Title: Homo sapiens Glycine amidinotransferase, mitochondrial (GATM) (entries 1 to 235 of 470)

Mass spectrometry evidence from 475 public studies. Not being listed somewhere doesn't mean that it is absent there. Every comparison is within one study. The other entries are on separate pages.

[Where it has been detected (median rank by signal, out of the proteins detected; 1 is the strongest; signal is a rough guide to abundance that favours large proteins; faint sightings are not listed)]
kidney tubules	#4 of 5000 (1 study)
kidney tubulointerstitium	#16 of 6800 (1 study)
kidney cortex	#15 of 4600 (2 studies, 4 to 26)
kidney	#14 of 2700 (10 studies, middle half 9 to 26)
exocrine pancreas parenchyma	#15 of 2500 (1 study)
exocrine pancreas	#29 of 5800 (2 studies, 12 to 46)
tubulointerstitium	#14 of 1300 (1 study)
pancreas	#23 of 2600 (7 studies, 11 to 1200)
hepatocytes	#38 of 3500 (7 studies, 27 to 72)
hepatocyte spheroids	#42 of 3200 (3 studies, 27 to 85)
induced hepatocytes	#70 of 5900 (1 study)
liver spheroids	#64 of 3700 (2 studies, 39 to 90)
liver	#88 of 4700 (21 studies, middle half 62 to 130)
primary hepatocytes	#99 of 4900 (3 studies, 58 to 130)
HepaRG cells	#68 of 2200 (3 studies, 46 to 69)
midbrain organoids	#130 of 6300 (1 study)
metastatic pancreatic ductal adenocarcinoma tumor	#200 of 7000 (1 study)
liver microtissues	#87 of 1300 (1 study)
jejunal enterocytes	#200 of 6200 (1 study)
pancreatic islets	#230 of 4700 (3 studies, 18 to 320)
jejunal mucosa	#280 of 6400 (1 study)
RH36 cells	#260 of 4300 (1 study)
glomeruli	#260 of 4000 (2 studies)
vestibular schwannoma	#100 of 530 (1 study)
glomerulus	#210 of 1800 (4 studies, 120 to 610)
HMy2.C1R cells	#510 of 7700 (1 study)
pancreatic stroma	#270 of 2000 (1 study)
ovary	#370 of 3600 (2 studies, 250 to 490)
enteroids	#510 of 6300 (1 study)
Huh1 cells	#500 of 5900 (2 studies, 480 to 530)
intestinal epithelial cell monolayers	#500 of 5500 (1 study)
LGG275 astrocytoma cells	#520 of 5300 (1 study)
pancreatic duct-like organoids	#510 of 5200 (2 studies, 360 to 660)
stem cell-derived cardiomyocyte aggregates	#480 of 4000 (1 study)
kidney organoids	#520 of 4200 (1 study)
iPSC-derived macrophages	#550 of 4500 (4 studies, 74 to 2500)
jejunal enteroids	#680 of 6700 (1 study)
pancreatic tumor	#610 of 5100 (4 studies, 90 to 1100)
KM12L4a cells	#710 of 5600 (1 study)
cardiac microtissue	#640 of 3300 (1 study)
iPSC-derived microglia	#770 of 4800 (4 studies, 440 to 1300)
liver metastasis	#960 of 7000 (1 study)
craniopharyngioma	#710 of 3600 (1 study)
hepatic progenitor cells	#690 of 3400 (1 study)
MKN45 cells	#590 of 2400 (1 study)
thyroid	#560 of 2200 (1 study)
glioblastoma tumor	#680 of 3100 (1 study)
OPM-2 cells	#1200 of 8100 (1 study)
lymphoblastoid cells	#770 of 3600 (2 studies, 760 to 780)
high-grade glioma	#760 of 3500 (2 studies, 650 to 870)
colon	#880 of 4400 (3 studies, 800 to 2500)
RPMI-8226 cells	#940 of 4900 (3 studies, 910 to 3400)
Huh7 cells	#1200 of 7600 (7 studies, 690 to 1800)
Huh7 cells (Homo sapiens with Severe acute respiratory syndrome coronavirus 2)	#1200 of 7600 (1 study)
Huh7 cells (Homo sapiens with MERS coronavirus)	#1200 of 6900 (1 study)
trigeminal ganglion	#700 of 2300 (1 study)
CA1 region of hippocampus	#1100 of 5300 (1 study)
hepatocyte-like cells	#860 of 3300 (1 study)
Merkel cell carcinoma xenograft tumor (Homo sapiens with Mus musculus)	#1600 of 11000 (1 study)
glioblastoma cells	#1200 of 6400 (5 studies, 580 to 3200)
iPSC-derived astrocytes (Homo sapiens with JC polyomavirus)	#1300 of 7600 (1 study)
entorhinal cortex	#1100 of 4800 (1 study)
olfactory bulb	#860 of 3000 (2 studies, 830 to 890)
esophagus	#1200 of 5800 (3 studies, 820 to 2900)
skin	#1100 of 4700 (5 studies, 550 to 2800)
pleura	#1200 of 5500 (1 study)
iPSC-derived astrocytes	#1300 of 6100 (2 studies, 680 to 1800)
left atrium	#1200 of 5300 (1 study)
cerebral organoids	#1300 of 5700 (6 studies, 720 to 2400)
temporal artery	#1100 of 4200 (1 study)
medulla oblongata	#910 of 2900 (1 study)
bile duct	#1200 of 4600 (1 study)
choroid plexus organoids	#1400 of 6300 (1 study)
anterior lens capsule	#1300 of 5500 (1 study)
right atrium	#1200 of 5200 (2 studies, 1100 to 1400)
microglia	#1500 of 7200 (1 study)
NCI-H929 cells	#1600 of 8500 (1 study)
hippocampus	#1100 of 4200 (3 studies, 1100 to 1600)
colorectal cancer organoid cells	#960 of 3000 (1 study)
iPSC-derived cardiomyocytes	#1400 of 6100 (6 studies, 1200 to 3900)
AGS cells	#1300 of 5300 (3 studies, 950 to 1400)
occipital artery	#1200 of 4200 (1 study)
glioblastoma primary cells	#1000 of 3200 (1 study)
endometrium	#1100 of 4000 (1 study)
pelvis bone marrow	#1300 of 5500 (1 study)
brainstem	#1200 of 4000 (1 study)
THP-1 macrophages (Homo sapiens with Vaccinia virus)	#1600 of 7200 (1 study)
Huh7 cells (Homo sapiens with SARS coronavirus)	#1500 of 6500 (1 study)
pancreatic neuroendocrine neoplasm	#1600 of 7000 (1 study)
LUHMES cells	#1300 of 4700 (2 studies, 1200 to 1400)
KM12C cells	#1600 of 6800 (1 study)
placental villi (Homo sapiens with Zika virus)	#1100 of 3200 (1 study)
NALM-6 cells	#1700 of 8100 (1 study)
differentiated neural progenitor cells	#1500 of 5900 (1 study)
right atrial appendage	#1300 of 3900 (1 study)
tumor	#1600 of 6200 (1 study)
hepatic stellate cells	#1600 of 6400 (1 study)
stem cell-derived islets	#1400 of 4700 (1 study)
prefrontal cortex	#1500 of 5100 (2 studies, 690 to 2300)
cortical organoids	#1400 of 4800 (3 studies, 670 to 2500)
iPSC-derived neural cells	#1900 of 8300 (1 study)
placental villi	#1200 of 3200 (1 study)
small intestine epithelium	#620 of 890 (1 study)
interventricular septum	#1500 of 5400 (1 study)
MO3.13 cells	#900 of 1800 (4 studies, 710 to 1000)
thrombus	#1000 of 2300 (1 study)
iPSC-derived cardiac cells	#1800 of 6800 (1 study)
pancreatic tumor epithelium	#1200 of 3200 (1 study)
KM12SM cells	#1700 of 6700 (1 study)
testis	#1300 of 3900 (2 studies, 620 to 2000)
skull bone marrow	#1400 of 4300 (1 study)
SK-OV-3 cells	#1500 of 4900 (1 study)
platelets	#1300 of 3500 (4 studies, 900 to 2600)
dorsolateral prefrontal cortex	#1200 of 2800 (1 study)
diffuse intrinsic pontine glioma cells	#1300 of 3300 (1 study)
lung	#2100 of 8800 (3 studies, 2000 to 2200)
frontal cortex	#1400 of 3700 (5 studies, 990 to 2000)
dermal interstitial fluid	#830 of 1300 (1 study)
Burkitt lymphoma tumor	#1600 of 4900 (1 study)
heart left ventricle	#2000 of 6800 (2 studies, 1500 to 2400)
vertebra bone marrow	#1800 of 5400 (1 study)
hippocampal graft (Homo sapiens with Mus musculus)	#2100 of 7600 (1 study)
neural progenitor cells	#1800 of 5700 (1 study)
synovial membrane	#2000 of 7000 (1 study)
brain	#1600 of 4700 (5 studies, 1200 to 1800)
KMS-34 cells	#1600 of 4700 (1 study)
ES-2 cells	#1700 of 4800 (1 study)
KM12 cells	#1800 of 5500 (2 studies, 1100 to 2500)
MKN cells	#1200 of 2200 (1 study)
lentoid bodies	#2300 of 8700 (1 study)
OCI-AML5 cells	#1900 of 5900 (1 study)
THP-1 cells	#1900 of 5900 (12 studies, middle half 1500 to 2600)
myotubes	#1700 of 4800 (1 study)
duodenum	#970 of 1500 (1 study)
nasal mucosa	#1600 of 4000 (1 study)
iPSC-derived neurons	#2200 of 7400 (4 studies, 700 to 3200)
meningioma	#1000 of 1600 (2 studies, 560 to 1500)
sonicate fluid	#1400 of 2700 (1 study)
meninges	#1300 of 2400 (1 study)
cerebral cortex	#1900 of 5500 (4 studies, 1400 to 3100)
monocyte-derived macrophages	#2000 of 5700 (6 studies, 480 to 3500)
intestine	#1300 of 2600 (1 study)
medulloblastoma tumor	#2400 of 8300 (1 study)
SU-DIPGXIII cells	#1400 of 2600 (1 study)
amygdala	#1100 of 1700 (1 study)
skeletal muscle	#1800 of 4700 (3 studies, 1100 to 2600)
THP-1 macrophages	#1900 of 4800 (8 studies, middle half 1600 to 1900)
pancreatic β-like cell spheroids	#1300 of 2400 (1 study)
medulloblastoma	#2400 of 7700 (2 studies)
skin tumor	#2200 of 6500 (1 study)
Kasumi-1 cells	#1800 of 4500 (1 study)
embryonic stem cells	#2600 of 9000 (3 studies, 2100 to 4300)
SU.86.86 cells	#2500 of 7900 (1 study)
cardiac organoids	#2000 of 5000 (2 studies, 1900 to 2000)
cervical squamous cell carcinoma cells	#2200 of 6300 (1 study)
NIH:OVCAR-3 cells	#2000 of 4900 (1 study)
white matter	#1700 of 3600 (3 studies, 950 to 2000)
chronic lymphocytic leukemia cells	#1700 of 3800 (3 studies, 1600 to 2500)
KBM-7 cells	#2400 of 7500 (1 study)
3D bone model	#1600 of 3300 (1 study)
patient-derived glioblastoma cells	#1800 of 4100 (1 study)
gastric cancer cell lines	#2500 of 7500 (1 study)
honeycomb cyst airway	#1700 of 3500 (1 study)
retinal pigment epithelium	#2400 of 7100 (1 study)
adrenal medulla	#1400 of 2400 (1 study)
perirhinal cortex	#2000 of 4900 (1 study)
teratoma	#1700 of 3400 (1 study)
pelvis	#2200 of 5400 (1 study)
double-positive cells	#2200 of 5800 (1 study)
intestinal organoid monolayers (Homo sapiens with microbial community)	#2300 of 6300 (1 study)
brain organoids (Homo sapiens with Oropouche virus)	#2100 of 5200 (1 study)
bone marrow plasma cells	#1900 of 3900 (1 study)
RD cells (Homo sapiens with Enterovirus A71)	#1500 of 2600 (1 study)
urine	#1400 of 2300 (2 studies, 1300 to 1500)
A673 cells	#2400 of 6300 (1 study)
cerebellum	#1800 of 3500 (4 studies, 870 to 2300)
ileum	#1800 of 3500 (1 study)
premotor cortex	#1800 of 3700 (1 study)
melanoma	#2600 of 7300 (1 study)
CaOV3 cells	#2100 of 5000 (1 study)
granulosa cells	#1900 of 4000 (2 studies, 1700 to 2200)
Huh7 xenograft tumor (Homo sapiens with Mus musculus)	#2000 of 4400 (1 study)
tonsil	#2200 of 5000 (1 study)
RD cells	#2700 of 7700 (2 studies, 1600 to 3900)
CHLA-266 cells	#1600 of 2700 (1 study)
soleus muscle	#1900 of 3600 (1 study)
induced neurons	#2600 of 6700 (4 studies, 1600 to 2700)
A2780 cells	#2200 of 4900 (1 study)
DAOY cells	#2700 of 7000 (1 study)
MM.1S cells	#2500 of 6100 (6 studies, 1200 to 3500)
substantia nigra	#2300 of 5000 (2 studies, 2100 to 2400)
thoracic aorta	#2700 of 6800 (1 study)
macrophages	#2000 of 3900 (1 study)
Huh-7 Lunet cells	#1700 of 2700 (1 study)
neurons	#2500 of 5800 (1 study)
vertebra	#2500 of 5700 (1 study)
organotypic epidermis	#2700 of 6700 (1 study)
parietal cortex	#2000 of 3700 (1 study)
peripheral blood mononuclear cells	#2600 of 6300 (3 studies, 2500 to 4300)
thyroid gland	#2100 of 4100 (2 studies, 1800 to 2400)
left ventricle myocardium	#1800 of 2800 (1 study)
adrenal gland	#2600 of 6300 (3 studies, 1400 to 3200)
mobilized peripheral blood CD34+ cells	#3000 of 8300 (1 study)
T2 cells	#2300 of 4700 (1 study)
frontal lobe	#1800 of 3000 (1 study)
occipital cortex	#2100 of 3800 (1 study)
A549-ACE2 cells	#2600 of 5700 (1 study)
A549-ACE2 cells (Homo sapiens with Severe acute respiratory syndrome-related coronavirus)	#2600 of 5700 (1 study)
A549-ACE2 cells (Homo sapiens with Severe acute respiratory syndrome coronavirus 2)	#2600 of 5700 (1 study)
myocardium	#1900 of 2800 (1 study)
left ventricle	#2400 of 4700 (4 studies, 2000 to 4500)
heart	#2300 of 4300 (2 studies, 1900 to 2700)
middle temporal gyrus	#2000 of 3200 (1 study)
AML cells	#2600 of 5200 (2 studies, 2500 to 2700)
dentate gyrus	#2500 of 4900 (1 study)
HAP1 cells	#3000 of 7100 (7 studies, 2400 to 4800)
JHOC-5 cells	#2600 of 5100 (1 study)
NCI-H1975 cells	#2000 of 3000 (1 study)
epidermis of skin equivalent	#2200 of 3700 (1 study)
subcutaneous adipose tissue	#2500 of 4800 (2 studies, 1500 to 3600)
lung tumor	#3000 of 6600 (3 studies, 2100 to 3700)
JeKo-1 cells	#2800 of 5500 (1 study)
urinary bladder	#2500 of 4600 (1 study)
sensorimotor cortex	#2200 of 3200 (1 study)
KURAMOCHI cells	#2700 of 5100 (1 study)
SIG-M5 cells	#3000 of 5800 (1 study)
head and neck squamous cell carcinoma tumor	#3700 of 9200 (1 study)
SD-1 cells	#2900 of 5700 (1 study)
telencephalic organoids	#3000 of 5900 (1 study)
skin organoid epidermis	#3300 of 7100 (1 study)
pancreatic stellate cells	#2600 of 4200 (1 study)
293T cells	#3400 of 7600 (1 study)
ovarian carcinoma	#2600 of 4400 (1 study)
293T cells (Homo sapiens with Severe acute respiratory syndrome coronavirus 2)	#3500 of 7600 (1 study)
embryoid bodies	#3900 of 9500 (1 study)